IFN-γ plus LPS treatment versus untreated mouse RAW264.7 macrophages (1 to 245 of 491)

Mouse RAW264.7 macrophage-like cells were stimulated for 24 hours with interferon-γ and lipopolysaccharide, a classic recipe for pro-inflammatory (M1) activation. LPS signals through Toll-like receptor 4 to activate NF-κB, and interferon-γ signals through JAK-STAT1; together they induce antimicrobial and interferon-stimulated genes. Treated cells were compared with untreated cells.

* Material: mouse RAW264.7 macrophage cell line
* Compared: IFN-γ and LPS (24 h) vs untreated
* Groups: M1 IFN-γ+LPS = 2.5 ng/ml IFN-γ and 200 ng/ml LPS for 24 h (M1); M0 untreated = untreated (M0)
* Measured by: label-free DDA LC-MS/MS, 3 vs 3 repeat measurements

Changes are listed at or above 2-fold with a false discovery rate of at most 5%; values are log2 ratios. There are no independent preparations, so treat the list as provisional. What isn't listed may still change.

Of 4763 proteins compared, 275 were higher and 216 lower in “M1 IFN-γ+LPS” than in “M0 untreated”.

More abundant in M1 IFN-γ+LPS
Il1rn (Interleukin-1 receptor antagonist protein): +9.2, 3/3 agree; Acod1 (Cis-aconitate decarboxylase): +7.6, 3/3 agree; Plaur (Urokinase plasminogen activator surface receptor): +7.3, 3/3 agree; Ptgs2 (Prostaglandin G/H synthase 2): +7.2, 3/3 agree; Upp1 (Uridine phosphorylase 1): +6.9, 3/3 agree; Ass1 (Argininosuccinate synthase): +6.4, 3/3 agree; Rsad2 (S-adenosylmethionine-dependent nucleotide dehydratase RSAD2): +5.8, 3/3 agree; Slc15a3 (Solute carrier family 15 member 3): +5.7, 3/3 agree; Il1a (Interleukin-1 alpha): +5.6, 3/3 agree; Ifit3 (Interferon-induced protein with tetratricopeptide repeats 3): +5.5, 3/3 agree; Cmpk2 (UMP-CMP kinase 2, mitochondrial): +5.1, 3/3 agree; Ifit2 (Interferon-induced protein with tetratricopeptide repeats 2): +4.9, 3/3 agree; Nos2 (Nitric oxide synthase, inducible): +4.9, 3/3 agree.
Hmox1 (Heme oxygenase 1): +4.9, 3/3 agree; Cd86 (T-lymphocyte activation antigen CD86): +4.8, 3/3 agree; Abca3 (Phospholipid-transporting ATPase ABCA3): +4.8, 3/3 agree; Arf2 (ADP-ribosylation factor 2): +4.6, 3/3 agree; Gbp5 (Guanylate-binding protein 5): +4.6, 3/3 agree; Glipr2 (Golgi-associated plant pathogenesis-related protein 1): +4.5, 3/3 agree; Pyhin1 (Pyrin and HIN domain-containing protein 1): +4.4, 3/3 agree; Gbp1 (Guanylate-binding protein 1): +4.3, 3/3 agree; Isg20 (Interferon-stimulated gene 20 kDa protein): +4.3, 3/3 agree; Trafd1 (TRAF-type zinc finger domain-containing protein 1): +4.3, 3/3 agree; Isg15 (Ubiquitin-like protein ISG15): +4.2, 3/3 agree; Fosl2 (Fos-related antigen 2): +4.2, 3/3 agree; Gbp3 (Guanylate-binding protein 3): +4.2, 3/3 agree.
Usp18 (Ubl carboxyl-terminal hydrolase 18): +4.2, 3/3 agree; Gch1 (GTP cyclohydrolase 1): +4.2, 3/3 agree; Lgals9 (Galectin-9): +4.1, 3/3 agree; Il1b (Interleukin-1 beta): +4.1, 3/3 agree; Adam8 (Disintegrin and metalloproteinase domain-containing protein 8): +4.1, 3/3 agree; Mt2 (Metallothionein-2): +4.1, 3/3 agree; Ifit1 (Antiviral innate immune response effector IFIT1): +4.0, 3/3 agree; Ifi211 (Interferon-activable protein 211): +3.9, 3/3 agree; Spp1 (Osteopontin): +3.8, 3/3 agree; Mt1 (Metallothionein-1): +3.7, 3/3 agree; Ifih1 (Interferon-induced helicase C domain-containing protein 1): +3.7, 3/3 agree; Serpine1 (Plasminogen activator inhibitor 1): +3.7, 3/3 agree; Ube2l6 (Ubiquitin/ISG15-conjugating enzyme E2 L6): +3.7, 3/3 agree.
Arg2 (Arginase-2, mitochondrial): +3.6, 3/3 agree; Slfn5 (Schlafen family member 5): +3.6, 3/3 agree; Zbp1 (Z-DNA-binding protein 1): +3.6, 3/3 agree; Ifi202 (Interferon-activable protein 202): +3.4, 3/3 agree; Oasl1 (2'-5'-oligoadenylate synthase-like protein 1): +3.4, 3/3 agree; Samsn1 (SAM domain-containing protein SAMSN-1): +3.4, 3/3 agree; Fxn (Frataxin, mitochondrial): +3.4, 3/3 agree; Pld3 (5'-3' exonuclease PLD3): +3.4, 3/3 agree; Cpd (Carboxypeptidase D): +3.3, 3/3 agree; Bloc1s6 (Biogenesis of lysosome-related organelles complex 1 subunit 6): +3.2, 3/3 agree; Lrrc25 (Leucine-rich repeat-containing protein 25): +3.2, 3/3 agree; Clec4e (C-type lectin domain family 4 member E): +3.2, 3/3 agree; Bcar3 (Breast cancer anti-estrogen resistance protein 3 homolog): +3.2, 3/3 agree.
Marcksl1 (MARCKS-related protein): +3.1, 3/3 agree; Micall2 (MICAL-like protein 2): +3.0, 3/3 agree; Oas2 (2'-5'-oligoadenylate synthase 2): +2.9, 3/3 agree; Irgm1 (Immunity-related GTPase family M protein 1): +2.9, 3/3 agree; Tgfb1 (Transforming growth factor beta-1 proprotein): +2.8, 3/3 agree; Ifi204 (Interferon-activable protein 204): +2.8, 3/3 agree; Sp110 (Sp110 nuclear body protein): +2.8, 3/3 agree; Gbp2 (Guanylate-binding protein 2): +2.8, 3/3 agree; Trex1 (Three-prime repair exonuclease 1): +2.8, 3/3 agree; Rnf149 (E3 ubiquitin-protein ligase RNF149): +2.6, 3/3 agree; Dhx58 (ATP-dependent RNA helicase DHX58): +2.6, 3/3 agree; Parp14 (Protein mono-ADP-ribosyltransferase PARP14): +2.6, 3/3 agree; Pdlim7 (PDZ and LIM domain protein 7): +2.6, 3/3 agree.
Hsbp1 (Heat shock factor-binding protein 1): +2.5, 3/3 agree; Ahcyl2 (Putative adenosylhomocysteinase 3): +2.5, 3/3 agree; Mov10 (Putative helicase MOV-10): +2.5, 3/3 agree; Helz2 (3'-5' exoribonuclease HELZ2): +2.5, 3/3 agree; Mapre2 (Microtubule-associated protein RP/EB family member 2): +2.5, 3/3 agree; Parp12 (Protein mono-ADP-ribosyltransferase PARP12): +2.5, 3/3 agree; Sp100 (Nuclear autoantigen Sp-100): +2.4, 3/3 agree; Slpi (Antileukoproteinase): +2.4, 3/3 agree; Basp1 (Brain acid soluble protein 1): +2.4, 3/3 agree; Daxx (Death domain-associated protein 6): +2.4, 3/3 agree; Srxn1 (Sulfiredoxin-1): +2.4, 3/3 agree; Ifi35 (Interferon-induced 35 kDa protein homolog): +2.4, 3/3 agree; Slc2a1 (Solute carrier family 2, facilitated glucose transporter member 1): +2.4, 3/3 agree.
Atxn2 (Ataxin-2): +2.4, 3/3 agree; C5ar1 (C5a anaphylatoxin chemotactic receptor 1): +2.3, 3/3 agree; Sqstm1 (Sequestosome-1): +2.3, 3/3 agree; Sash1 (SAM and SH3 domain-containing protein 1): +2.3, 3/3 agree; Ifi44 (Interferon-induced protein 44): +2.2, 3/3 agree; Ctsl (Procathepsin L): +2.2, 3/3 agree; Hmgcs1 (Hydroxymethylglutaryl-CoA synthase, cytoplasmic): +2.2, 3/3 agree; Tmed3 (Transmembrane emp24 domain-containing protein 3): +2.2, 3/3 agree; Ccl9 (C-C motif chemokine 9): +2.2, 3/3 agree; Glrx (Glutaredoxin-1): +2.2, 3/3 agree; Chd8 (Chromodomain-helicase-DNA-binding protein 8): +2.2, 3/3 agree; Stat2 (Signal transducer and activator of transcription 2): +2.1, 3/3 agree; Abcb6 (ATP-binding cassette sub-family B member 6): +2.1, 3/3 agree.
Fcgr1 (High affinity immunoglobulin gamma Fc receptor I): +2.1, 3/3 agree; Il18 (Interleukin-18): +2.1, 3/3 agree; Mlkl (Mixed lineage kinase domain-like protein): +2.1, 3/3 agree; Pnp (Purine nucleoside phosphorylase): +2.1, 3/3 agree; Siglec1 (Sialoadhesin): +2.1, 3/3 agree; Sdcbp (Syntenin-1): +2.1, 3/3 agree; Gk (Glycerol kinase): +2.1, 3/3 agree; Fosl1 (Fos-related antigen 1): +2.1, 3/3 agree; Ehmt2 (Histone-lysine N-methyltransferase EHMT2): +2.0, 3/3 agree; Ifi44l (Interferon-induced protein 44-like): +2.0, 3/3 agree; Fndc3a (Fibronectin type-III domain-containing protein 3A): +2.0, 3/3 agree; Sdc4 (Syndecan-4): +2.0, 3/3 agree; Carhsp1 (Calcium-regulated heat stable protein 1): +2.0, 3/3 agree.
Junb (Transcription factor JunB): +2.0, 3/3 agree; Lilrb4a (Leukocyte immunoglobulin-like receptor subfamily B member 4A): +2.0, 3/3 agree; Rab11fip1 (Rab11 family-interacting protein 1): +2.0, 3/3 agree; Lonp2 (Lon protease homolog 2, peroxisomal): +2.0, 2/2 agree; Etv3 (ETS translocation variant 3): +2.0, 3/3 agree; Kctd12 (BTB/POZ domain-containing protein KCTD12): +2.0, 3/3 agree; Scrn2 (Secernin-2): +2.0, 3/3 agree; Pomp (Proteasome maturation protein): +1.9, 3/3 agree; Tor1aip2 (Torsin-1A-interacting protein 2): +1.9, 3/3 agree.

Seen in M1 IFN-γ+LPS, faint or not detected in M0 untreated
Cxcl2 (C-X-C motif chemokine 2): 3/3 replicates; Irak2 (Interleukin-1 receptor-associated kinase-like 2): 3/3 replicates; Ifi205a (Interferon-activable protein 205-A): 3/3 replicates; Cpne2 (Copine-2): 3/3 replicates; Marcks (Myristoylated alanine-rich C-kinase substrate): 3/3 replicates; Ccl5 (C-C motif chemokine 5): 3/3 replicates; Nab1 (NGFI-A-binding protein 1): 3/3 replicates; Eaf1 (ELL-associated factor 1): 3/3 replicates; Ets2 (Protein C-ets-2): 3/3 replicates; Pak3 (Serine/threonine-protein kinase PAK 3): 3/3 replicates; Dhps (Deoxyhypusine synthase): 3/3 replicates; Rilpl2 (RILP-like protein 2): 3/3 replicates; Tlr3 (Toll-like receptor 3): 3/3 replicates; Vsir (V-type immunoglobulin domain-containing suppressor of T-cell activation): 3/3 replicates.

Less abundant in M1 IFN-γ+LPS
Ints15 (Integrator complex subunit 15): -4.9, 2/2 agree; Abt1 (Activator of basal transcription 1): -4.5, 2/2 agree; Rbl1 (Retinoblastoma-like protein 1): -4.3, 2/2 agree; Pole4 (DNA polymerase epsilon subunit 4): -3.6, 2/2 agree; Phip (PH-interacting protein): -3.5, 2/2 agree; Rrm2 (Ribonucleoside-diphosphate reductase subunit M2): -3.4, 3/3 agree; Itga4 (Integrin alpha-4): -3.4, 3/3 agree; Uhrf1 (E3 ubiquitin-protein ligase UHRF1): -3.3, 3/3 agree; Oxr1 (Oxidation resistance protein 1): -3.2, 3/3 agree; Serinc3 (Serine incorporator 3): -3.2, 3/3 agree.
Mak16 (Protein MAK16 homolog): -3.1, 3/3 agree; Nusap1 (Nucleolar and spindle-associated protein 1): -3.0, 2/2 agree; Incenp (Inner centromere protein): -3.0, 2/2 agree; Phactr4 (Phosphatase and actin regulator 4): -3.0, 2/2 agree; Runx1 (Runt-related transcription factor 1): -3.0, 3/3 agree; Sass6 (Spindle assembly abnormal protein 6 homolog): -2.9, 3/3 agree; Glul (Glutamine synthetase): -2.8, 2/2 agree; Rasa3 (Ras GTPase-activating protein 3): -2.7, 3/3 agree; Smarca2 (SWI/SNF-related matrix-associated actin-dependent regulator of chromatin subfamily A member 2): -2.7, 2/2 agree; Retsat (All-trans-retinol 13,14-reductase): -2.7, 3/3 agree.
Mto1 (5-taurinomethyluridine-[tRNA] synthase subunit MTO1, mitochondrial): -2.7, 3/3 agree; Lpl (Lipoprotein lipase): -2.7, 2/2 agree; Atm (Serine-protein kinase ATM): -2.6, 3/3 agree; Chlsn (Cholesin): -2.6, 3/3 agree; Dlgap5 (Disks large-associated protein 5): -2.6, 2/2 agree; Fads2 (Acyl-CoA 6-desaturase): -2.6, 3/3 agree; Rragb (Ras-related GTP-binding protein B): -2.6, 2/2 agree; Sema4d (Semaphorin-4D): -2.6, 2/2 agree; Calhm2 (Calcium homeostasis modulator protein 2): -2.5, 3/3 agree; Lck (Proto-oncogene tyrosine-protein kinase LCK): -2.5, 3/3 agree.
Pgam2 (Phosphoglycerate mutase 2): -2.5, 3/3 agree; Elmo2 (Engulfment and cell motility protein 2): -2.5, 3/3 agree; Phkb (Phosphorylase b kinase regulatory subunit beta): -2.4, 3/3 agree; Becn1 (Beclin-1): -2.4, 3/3 agree; Hemk2 (Methyltransferase HEMK2): -2.4, 3/3 agree; Ints14 (Integrator complex subunit 14): -2.4, 3/3 agree; Csf1r (Macrophage colony-stimulating factor 1 receptor): -2.3, 3/3 agree; Mocs3 (Adenylyltransferase and sulfurtransferase MOCS3): -2.3, 3/3 agree; Adam10 (Disintegrin and metalloproteinase domain-containing protein 10): -2.3, 3/3 agree; Gabpb2 (GA-binding protein subunit beta-2): -2.3, 3/3 agree.
Nfam1 (NFAT activation molecule 1): -2.3, 3/3 agree; Zfp36l2 (mRNA decay activator protein ZFP36L2): -2.2, 3/3 agree; Abl2 (Tyrosine-protein kinase ABL2): -2.2, 3/3 agree; Cadm1 (Cell adhesion molecule 1): -2.2, 3/3 agree; Slc7a6 (Y+L amino acid transporter 2): -2.2, 2/2 agree; Mbd1 (Methyl-CpG-binding domain protein 1): -2.2, 3/3 agree; Cgas (Cyclic GMP-AMP synthase): -2.2, 3/3 agree; Tarbp2 (RISC-loading complex subunit TARBP2): -2.1, 3/3 agree; Ciao3 (Cytosolic iron-sulfur assembly component 3): -2.1, 3/3 agree; Smpd2 (Sphingomyelin phosphodiesterase 2): -2.1, 3/3 agree.
Hirip3 (HIRA-interacting protein 3): -2.1, 3/3 agree; Cenpc (Centromere protein C): -2.1, 3/3 agree; Mad2l1bp (MAD2L1-binding protein): -2.1, 2/2 agree; Sirpa (Tyrosine-protein phosphatase non-receptor type substrate 1): -2.0, 3/3 agree; Gmfg (Glia maturation factor gamma): -2.0, 3/3 agree; Sigmar1 (Sigma non-opioid intracellular receptor 1): -2.0, 3/3 agree; Cd72 (B-cell differentiation antigen CD72): -2.0, 3/3 agree; Mycbp2 (E3 ubiquitin-protein ligase MYCBP2): -2.0, 3/3 agree; Znf280c (Zinc finger protein 280C): -2.0, 3/3 agree; Tacc3 (Transforming acidic coiled-coil-containing protein 3): -1.9, 3/3 agree.
Ddhd2 (Triacylglycerol hydrolase DDHD2): -1.9, 3/3 agree; Stn1 (CST complex subunit STN1): -1.9, 3/3 agree; Lyz1 (Lysozyme C-1): -1.9, 3/3 agree; Irf2 (Interferon regulatory factor 2): -1.9, 2/2 agree; Tlr13 (Toll-like receptor 13): -1.9, 3/3 agree; Hps6 (BLOC-2 complex member HPS6): -1.8, 3/3 agree; Pi4kb (Phosphatidylinositol 4-kinase beta): -1.8, 2/2 agree; Fads1 (Acyl-CoA (8-3)-desaturase): -1.8, 3/3 agree; Alg8 (Dolichyl pyrophosphate Glc1Man9GlcNAc2 alpha-1,3-glucosyltransferase): -1.8, 3/3 agree; Tmem176b (Transmembrane protein 176B): -1.8, 3/3 agree.
Pxn (Paxillin): -1.8, 3/3 agree; Znf22 (Zinc finger protein 22): -1.8, 3/3 agree; Slc38a7 (Sodium-coupled neutral amino acid transporter 7): -1.8, 3/3 agree; Raet1a (Retinoic acid early-inducible protein 1-alpha): -1.8, 3/3 agree; Tfeb (Transcription factor EB): -1.8, 2/2 agree; Emilin2 (EMILIN-2): -1.7, 3/3 agree; Gins3 (DNA replication complex GINS protein PSF3): -1.7, 3/3 agree; Ndufs6 (NADH dehydrogenase [ubiquinone] iron-sulfur protein 6, mitochondrial): -1.7, 3/3 agree; Pmvk (Phosphomevalonate kinase): -1.7, 3/3 agree; Trappc13 (Trafficking protein particle complex subunit 13): -1.7, 3/3 agree.
Dph7 (Diphthine methyltransferase): -1.7, 2/2 agree; Ndufa2 (NADH dehydrogenase [ubiquinone] 1 alpha subcomplex subunit 2): -1.6, 3/3 agree; Spi1 (Transcription factor PU.1): -1.6, 3/3 agree; Tsen34 (tRNA-splicing endonuclease subunit Sen34): -1.6, 3/3 agree; Slc7a1 (High affinity cationic amino acid transporter 1): -1.6, 3/3 agree; Eif1ad (Probable RNA-binding protein EIF1AD): -1.6, 3/3 agree; H6pd (GDH/6PGL endoplasmic bifunctional protein): -1.6, 2/2 agree; Hells (Lymphocyte-specific helicase): -1.6, 3/3 agree; Spcs1 (Signal peptidase complex subunit 1): -1.6, 3/3 agree; Noc3l (Nucleolar complex protein 3 homolog): -1.6, 3/3 agree.
Mfsd5 (Molybdate-anion transporter): -1.6, 3/3 agree; Fn1 (Fibronectin): -1.6, 3/3 agree; Apobec1 (C->U-editing enzyme APOBEC-1): -1.6, 3/3 agree; Thoc7 (THO complex subunit 7 homolog): -1.6, 3/3 agree; Fam111a (Serine protease FAM111A): -1.6, 3/3 agree; Uvrag (UV radiation resistance-associated protein): -1.6, 2/2 agree; Adnp (Activity-dependent neuroprotector homeobox protein): -1.6, 3/3 agree; Txnip (Thioredoxin-interacting protein): -1.5, 3/3 agree; Arhgap18 (Rho GTPase-activating protein 18): -1.5, 3/3 agree; Cdk1 (Cyclin-dependent kinase 1): -1.5, 3/3 agree.
Tom1l2 (TOM1-like protein 2): -1.5, 3/3 agree; Myo1f (Unconventional myosin-If): -1.5, 3/3 agree; Pcm1 (Pericentriolar material 1 protein): -1.5, 3/3 agree; Rrm1 (Ribonucleoside-diphosphate reductase large subunit): -1.5, 3/3 agree; Daam1 (Disheveled-associated activator of morphogenesis 1): -1.5, 3/3 agree; Kif23 (Kinesin-like protein KIF23): -1.5, 3/3 agree; Trappc1 (Trafficking protein particle complex subunit 1): -1.5, 3/3 agree; Racgap1 (Rac GTPase-activating protein 1): -1.5, 3/3 agree; Ilkap (Integrin-linked kinase-associated serine/threonine phosphatase 2C): -1.4, 3/3 agree; Fadd (FAS-associated death domain protein): -1.4, 3/3 agree.
Slc29a1 (Equilibrative nucleoside transporter 1): -1.4, 2/2 agree; Ptcd2 (Pentatricopeptide repeat-containing protein 2, mitochondrial): -1.4, 3/3 agree; Tdrkh (Tudor and KH domain-containing protein): -1.4, 3/3 agree.

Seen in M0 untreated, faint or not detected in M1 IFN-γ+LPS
Cnot6l (CCR4-NOT transcription complex subunit 6-like): 3/3 replicates; Neil1 (Endonuclease 8-like 1): 3/3 replicates; Bub1b (Mitotic checkpoint serine/threonine-protein kinase BUB1 beta): 3/3 replicates; Uevld (Ubiquitin-conjugating enzyme E2 variant 3): 3/3 replicates; Ap3s2 (AP-3 complex subunit sigma-2): 3/3 replicates.

Increases include classic inflammatory effectors such as Acod1, Ptgs2, Nos2, Il1a and Cd86, the counter-regulatory IL-1 receptor antagonist Il1rn and heme oxygenase Hmox1, and interferon-stimulated proteins such as Rsad2, Cmpk2, Ifit2, Ifit3, Isg15, Usp18 and several guanylate-binding proteins; Ass1, which recycles citrulline to arginine for nitric oxide synthesis, also rises. Decreases include many proliferation and DNA replication proteins (Rrm2, Uhrf1, Nusap1, Incenp, Ccnb1), in keeping with the growth arrest that this stimulation causes. The replicates are repeat injections of a single pooled lysate per condition, so the variability between cultures is not represented.